# Cer 19:0;O2/17:0;O

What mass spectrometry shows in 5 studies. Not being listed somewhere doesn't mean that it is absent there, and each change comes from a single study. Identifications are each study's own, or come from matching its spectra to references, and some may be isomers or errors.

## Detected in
- bone (Homo sapiens)	1 study
- intestinal lumen (Homo sapiens)	1 study
- stool (Homo sapiens)	1 study
- feces (Mus musculus)	1 study
- liver (Mus musculus)	1 study

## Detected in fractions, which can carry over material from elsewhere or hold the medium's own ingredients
- skeletal muscle, mitochondria (Mus musculus)	1 study